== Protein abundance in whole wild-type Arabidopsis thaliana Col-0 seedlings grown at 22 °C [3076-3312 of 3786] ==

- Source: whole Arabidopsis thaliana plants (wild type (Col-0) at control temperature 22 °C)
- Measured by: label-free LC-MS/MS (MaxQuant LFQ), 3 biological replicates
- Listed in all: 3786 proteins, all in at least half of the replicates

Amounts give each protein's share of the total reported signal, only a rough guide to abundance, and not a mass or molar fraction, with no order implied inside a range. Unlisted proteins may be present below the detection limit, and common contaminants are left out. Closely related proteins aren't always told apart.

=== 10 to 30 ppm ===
- AAE1 Butanoate--CoA ligase AAE1
- AAE13 Malonate--CoA ligase
- ABCB29 ABC transporter B family member 29, chloroplastic
- ABCC1 ABC transporter C family member 1
- ABCG11 ABC transporter G family member 11
- ACH2 Acyl-CoA hydrolase 2
- ADT2 Arogenate dehydratase/prephenate dehydratase 2, chloroplastic
- AGD6 Probable ADP-ribosylation factor GTPase-activating protein AGD6
- AIG2LC AIG2-like protein C
- AIR9 187-kDa microtubule-associated protein AIR9
- AK2 Aspartokinase 2, chloroplastic
- ALDH22A1 Aldehyde dehydrogenase 22A1
- ALY1 THO complex subunit 4A
- AMC1 Metacaspase-1
- ARASP Membrane metalloprotease ARASP, chloroplastic
- ARC6 Protein ACCUMULATION AND REPLICATION OF CHLOROPLASTS 6, chloroplastic
- ARPN Basic blue protein
- At1g05350 Ubiquitin-like modifier-activating enzyme 5
- At1g07990 At1g07990/T6D22_5
- At1g16210 Coiled-coil protein
- At1g18980 Germin-like protein subfamily T member 2
- At1g24300 GYF domain-containing protein
- At1g32160 At1g32160/F3C3_6
- At1g51730 Ubiquitin-conjugating enzyme family protein
- At1g60070 AP-1 complex subunit gamma-2
- At1g65020 At1g65020
- At1g67680 Signal recognition particle subunit SRP72
- At1g69340 Appr-1-p processing enzyme family protein
- At1g72640 NAD(P)-binding Rossmann-fold superfamily protein
- At1g77122 At1g77122
- At2g20940 At2g20940
- At2g24395 At2g24395
- At2g24420 AT2G24420 protein
- At2g25910 3'-5' exonuclease domain-containing protein / K homology domain-containing protein / KH domain-containing protein
- At2g36835 Expressed protein
- At2g37020 Translin family protein
- At2g39670 At2g39670/F17A14.4
- At2g39795 Uncharacterized protein At2g39795, mitochondrial
- At2g39960 Signal peptidase complex subunit 2
- At2g42710 Large ribosomal subunit protein uL1c
- At3g01800 Ribosome-recycling factor, chloroplastic
- At3g02650 Small ribosomal subunit protein mS80 (rPPR6)
- At3g03330 AT3g03330/T21P5_25
- At3g05180 GDSL esterase/lipase At3g05180
- At3g05230 Signal peptidase complex subunit 3A
- At3g05280 Protein YIPF
- At3g07470 DUF538 family protein
- At3g07570 Cytochrome b561 and DOMON domain-containing protein At3g07570
- At3g07680 Transmembrane emp24 domain-containing protein p24beta2
- At3g15590 Pentatricopeptide repeat-containing protein At3g15590, mitochondrial
- At3g22520 Spindle assembly abnormal protein
- At3g24190 AT3g24190/MUJ8_17
- At3g44190 FAD/NAD(P)-binding oxidoreductase family protein
- At3g45770 Enoyl-[acyl-carrier-protein] reductase, mitochondrial
- At3g50520 Phosphoglycerate mutase-like protein 4
- At3g62110 AT3g62110
- At4g01130 GDSL esterase/lipase At4g01130
- At4g01210 Glycosyl transferase family 1 protein
- At4g02470 AAA-type ATPase family protein
- At4g08280 Glutaredoxin-like protein
- At4g08520 Coatomer subunit zeta-3
- At4g23620 Ribosomal protein L25/Gln-tRNA synthetase, anti-codon-binding domain-containing protein
- At4g26650 RNA-binding (RRM/RBD/RNP motifs) family protein
- At4g26965 NADH dehydrogenase [ubiquinone] 1 alpha subcomplex subunit 12
- At4g29270 Acid phosphatase-like protein
- At5g14790 ARM repeat superfamily protein
- At5g15680 ARM repeat superfamily protein
- At5g15910 NAD(P)-binding Rossmann-fold superfamily protein
- At5g19150 ATP-dependent (S)-NAD(P)H-hydrate dehydratase
- At5g22620 Probable 2-carboxy-D-arabinitol-1-phosphatase
- At5g44550 CASP-like protein 1B1
- At5g48780 Disease resistance protein (TIR-NBS class)
- At5g49980 Transport inhibitor response 1-like protein
- At5g53180 Polypyrimidine tract-binding protein homolog 2
- At5g56730 Zinc protease PQQL-like
- At5g56900 Zinc finger CCCH domain-containing protein 64
- At5g58090 Glucan endo-1,3-beta-glucosidase 6
- At5g66090 Cell wall integrity/stress response component
- ATBET5 Trafficking protein particle complex subunit
- ATE1 ATPase E1
- ATTIM21L-2 At3g56430
- BGLU19 Beta-glucosidase 19
- CAD5 Cinnamyl alcohol dehydrogenase 5
- CARK1 Receptor-like cytoplasmic kinase 1
- CCP1 At2g34560
- CDS5 Phosphatidate cytidylyltransferase 5, chloroplastic
- CHY1 3-hydroxyisobutyryl-CoA hydrolase 1
- CIA1 Protein CIA1
- CLC-A Chloride channel protein CLC-a
- CLH1 Chlorophyllase-1
- COG1 Conserved oligomeric Golgi complex subunit 1
- COG6 Conserved oligomeric Golgi complex subunit 6
- COI1 Coronatine-insensitive protein 1
- COQ9 Ubiquinone biosynthesis protein
- CP12-1 Calvin cycle protein CP12-1, chloroplastic
- CSLD3/CSLD2 Cellulose synthase-like protein D3
- CSN5A COP9 signalosome complex subunit 5a
- CSY3 Citrate synthase 3, peroxisomal
- CYP71B26 Cytochrome P450 71B26
- CYP81D4 At4g37330
- CYP81F4 Cytochrome P450 81F4
- CYP89A2 Cytochrome P450 89A2
- CYP89A5 Cytochrome P450, family 89, subfamily A, polypeptide 5
- DAC AT3g17930/MEB5_15
- DCR BAHD acyltransferase DCR
- DEGP7 Protease Do-like 7
- DL3551W HAT transposon superfamily
- ECT3 YTH domain-containing protein ECT3
- EMB2765 P-loop containing nucleoside triphosphate hydrolases superfamily protein
- EMB2768 Tyrosine--tRNA ligase, chloroplastic/mitochondrial
- EMB2769 Cwf15 / Cwc15 cell cycle control family protein
- ENO3 Cytosolic enolase 3
- EXPB3 Expansin-B3
- F13I12.50 At3g47000
- F1P2.140 Alpha/beta-Hydrolases superfamily protein
- F4P12_170 2,3-bisphosphoglycerate-independent phosphoglycerate mutase
- FACE1 CAAX prenyl protease 1 homolog
- FC2 Ferrochelatase-2, chloroplastic
- FKBP20-2 Peptidyl-prolyl cis-trans isomerase FKBP20-2, chloroplastic
- FLR1 Leucine-rich repeat protein FLOR 1
- FMOGS-OX3 Flavin-containing monooxygenase FMO GS-OX3
- FTSZ2-2 Cell division protein FtsZ homolog 2-2, chloroplastic
- GLCAK1 Glucuronokinase 1
- GSTF6 Glutathione S-transferase F6
- GSTU24 Glutathione S-transferase U24
- GYRBM DNA gyrase subunit B, mitochondrial
- HAG2 Histone acetyltransferase type B catalytic subunit
- HDC1 Zinc finger CCCH domain protein
- HGL1 Alpha glucosidase-like protein
- HISN3 1-(5-phosphoribosyl)-5-[(5-phosphoribosylamino)methylideneamino] imidazole-4-carboxamide isomerase HISN3, chloroplastic
- HLP1 RNA-binding (RRM/RBD/RNP motifs) family protein
- HON4 At3g18035
- HRD3A ERAD-associated E3 ubiquitin-protein ligase component HRD3A
- HXK2 Hexokinase-2
- IMB4 ARM repeat superfamily protein
- IQD28 Protein IQ-DOMAIN 28
- KAT1 3-ketoacyl-CoA thiolase 1, peroxisomal
- LARP1A La-related protein 1A
- LEA14 Probable desiccation-related protein LEA14
- LHCA5 Photosystem I chlorophyll a/b-binding protein 5, chloroplastic
- LIP5 Protein HOMOLOG OF MAMMALIAN LYST-INTERACTING PROTEIN 5
- LRS1 AT3g05090/T12H1_5
- LTD Protein LHCP TRANSLOCATION DEFECT
- LTO1 Thiol-disulfide oxidoreductase LTO1
- M3E9.200 Antitermination NusB domain-containing protein
- MBB18.19 Translation initiation factor eIF2B subunit delta
- MCA23.20 AT5g47860/MCA23_20
- MDB19.5 Alpha/beta-Hydrolases superfamily protein
- MGD1 Monogalactosyldiacylglycerol synthase 1, chloroplastic
- MitHPPK/DHPS Folate synthesis bifunctional protein, mitochondrial
- MJJ3.7 Signal recognition particle receptor subunit beta
- MKK4 Mitogen-activated protein kinase kinase 4
- MNC6.16 At5g53620
- MRL1 Pentatricopeptide repeat-containing protein MRL1, chloroplastic
- MTE17.25 At5g55530
- MTK Methylthioribose kinase
- MWD9.13 At5g22340
- NADK2 NAD kinase 2, chloroplastic
- NANA Aspartic proteinase NANA, chloroplast
- NMD3 60S ribosomal export protein NMD3
- NOP5-1 Probable nucleolar protein 5-1
- NPF6.4 Protein NRT1/ PTR FAMILY 6.4
- NRPB2 DNA-directed RNA polymerase II subunit 2
- NUP1 Nuclear pore complex protein NUP1
- NUP54 Nuclear pore complex protein NUP54
- OFUT1 O-fucosyltransferase 1
- PAHX Phytanoyl-CoA dioxygenase
- PCMP-H38 Pentatricopeptide repeat-containing protein At5g48910
- PDR2 Probable manganese-transporting ATPase PDR2
- PEX22 Peroxisome biogenesis protein 22
- PEX4 Protein PEROXIN-4
- PFD6 Prefoldin subunit 6
- PGDH2 D-3-phosphoglycerate dehydrogenase 2, chloroplastic
- PIN3 Auxin efflux carrier component 3
- PKP3 Plastidial pyruvate kinase 3, chloroplastic
- PLDGAMMA1 Phospholipase D gamma 1
- PLSP1 Chloroplast processing peptidase
- PRDA1 Protein PEP-RELATED DEVELOPMENT ARRESTED 1, chloroplastic
- PRL1 Protein pleiotropic regulatory locus 1
- PRS1 Ribose-phosphate pyrophosphokinase 1, chloroplastic
- PSY1 Phytoene synthase 1, chloroplastic
- PTAC5 Protein disulfide isomerase pTAC5, chloroplastic
- PYR4 Dihydroorotase, mitochondrial
- QUA2 Probable pectin methyltransferase QUA2
- RD21C Probable cysteine protease RD21C
- RGTA1 Geranylgeranyl transferase type-2 subunit alpha 1
- RH12 DEAD-box ATP-dependent RNA helicase 12
- RH52 DEAD-box ATP-dependent RNA helicase 52
- RKL1 Probable inactive receptor kinase At1g48480
- RNS2 Ribonuclease 2
- RPL19B Large ribosomal subunit protein eL19z
- SAC9 Probable phosphoinositide phosphatase SAC9
- SAG13 Senescence-associated protein 13
- SCPL29 Serine carboxypeptidase-like 29
- SCS Calcium-binding EF-hand family protein
- SDF2 Stromal cell-derived factor 2-like protein
- SGT1A Protein SGT1 homolog A
- SMT3 24-methylenesterol C-methyltransferase 3
- SMU1 Suppressor of mec-8 and unc-52 protein homolog 1
- SR34A Serine/arginine-rich splicing factor SR34A
- SRF7 Protein STRUBBELIG-RECEPTOR FAMILY 7
- SS2 Starch synthase 2, chloroplastic/amyloplastic
- STR15 Rhodanese-like domain-containing protein 15, chloroplastic
- STT3B Dolichyl-diphosphooligosaccharide--protein glycosyltransferase subunit STT3B
- STY8 Serine/threonine-protein kinase STY8
- SYP51 Syntaxin-51
- T12C22.9 Aminoacylase-1
- TDX TPR repeat-containing thioredoxin TDX
- TEB Protein TEEBE
- TIF4A-3 Eukaryotic initiation factor 4A-3
- TMN8 Transmembrane 9 superfamily member 8
- TOPTELOMERE.1 AT5G01010 protein
- TPR2 Topless-related protein 2
- TPR4 Tetratricopeptide repeat (TPR)-like superfamily protein
- TPS9 Probable alpha,alpha-trehalose-phosphate synthase [UDP-forming] 9
- TRAPPC3 Trafficking protein particle complex subunit
- TRAPPC5 Trafficking protein particle complex subunit
- TRM4B S-adenosyl-L-methionine-dependent methyltransferases superfamily protein
- TRX2 Thioredoxin H2
- UBA2 Ubiquitin-activating enzyme E1 2
- UBP13 Ubiquitin C-terminal hydrolase 13
- UGT75D1 UDP-glycosyltransferase 75D1
- UGT84A2 UDP-glycosyltransferase 84A2
- UROS Uroporphyrinogen-III synthase, chloroplastic
- VAC14 Protein VAC14 homolog
- VCL1 Protein VACUOLELESS1
- VIP1/VIP2 Inositol hexakisphosphate and diphosphoinositol-pentakisphosphate kinase VIP1
- VPS26A Vacuolar protein sorting-associated protein 26A
- VPS32.2 Vacuolar protein sorting-associated protein 32 homolog 2
- VPS35C Vacuolar protein sorting-associated protein 35C
- VPS52/P2 Vacuolar protein sorting-associated protein 52 A
- VTE4 Tocopherol O-methyltransferase, chloroplastic
- WLIM2B LIM domain-containing protein WLIM2b
- XDH1 Xanthine dehydrogenase 1
- XTH32 Probable xyloglucan endotransglucosylase/hydrolase protein 32
- ycf2-A Protein Ycf2
- ZFN1 Zinc finger CCCH domain-containing protein 33